Title: Arabidopsis thaliana At1g79990 – Coatomer subunit beta'-1

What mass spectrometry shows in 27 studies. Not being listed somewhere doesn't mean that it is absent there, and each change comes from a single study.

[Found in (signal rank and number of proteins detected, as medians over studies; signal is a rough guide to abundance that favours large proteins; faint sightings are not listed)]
  cell suspension culture — no. 1100 of 4800 (1 study)
  root — no. 2000 of 6600 (5 studies, 840 to 3400)
  cultured cells — no. 1500 of 3500 (3 studies, 1400 to 2300)
  leaf — no. 1900 of 3700 (2 studies, 1900 to 2000)
  seedling — no. 2300 of 4800 (8 studies, middle half 1500 to 2500)
  seed — no. 3000 of 7800 (1 study)
  mature pollen — no. 2100 of 3700 (1 study)
  leaf epidermis — no. 2200 of 3700 (1 study)
  whole plant — no. 2600 of 4900 (3 studies, 2000 to 7100)
  leaf epidermis (Arabidopsis thaliana with Fusarium graminearum) — no. 2300 of 3600 (1 study)

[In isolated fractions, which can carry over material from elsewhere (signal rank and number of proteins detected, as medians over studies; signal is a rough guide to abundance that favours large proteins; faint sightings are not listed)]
  seed, polysomes — no. 760 of 5300 (1 study)
  seed, monosomes — no. 1100 of 6300 (1 study)
  cell suspension culture, soluble fraction — no. 1800 of 6000 (1 study)

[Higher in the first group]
  phosphate vs phosphate-starved — Arabidopsis thaliana suspension cell cultures — 1.5x (n=4)
  pNHP1 line vs wild type — leaves of 28-day-old Arabidopsis thaliana plants — 1.8x (n=3)
  pNHP2 line vs wild type — leaves of 28-day-old Arabidopsis thaliana plants — 1.7x (n=3)
  nitrogen starvation vs control with nitrogen — Arabidopsis thaliana Col-0 plants — 1.5x (n=4)
  nitrogen starvation vs control with nitrogen, in atg5 knockout — Arabidopsis thaliana plants — 1.7x (n=4)
  nitrogen starvation vs control with nitrogen, in atg8 nine-gene mutant — Arabidopsis thaliana plants — 1.7x (n=4)

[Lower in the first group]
  Cvi-0 vs Col-0, imbibed seeds, monosomal fraction — seeds of Arabidopsis thaliana accession Cvi-0 vs seeds of Arabidopsis thaliana accession Col-0 — 13x (n=3)
  Cvi-0 vs Col-0, imbibed seeds, polysomal fraction — seeds of Arabidopsis thaliana accession Cvi-0 vs seeds of Arabidopsis thaliana accession Col-0 — 3.9x (n=3)
  72 h white light vs 0 h (etiolated) — whole seedlings of Arabidopsis thaliana Col-0 grown 3 days in the dark — 4.2x (n=3)
  96 h white light vs 0 h (etiolated) — whole seedlings of Arabidopsis thaliana Col-0 grown 3 days in the dark — 3.9x (n=3)
  light-grown vs dark-grown — Arabidopsis thaliana cell suspension cultures — 1.5x (n=4)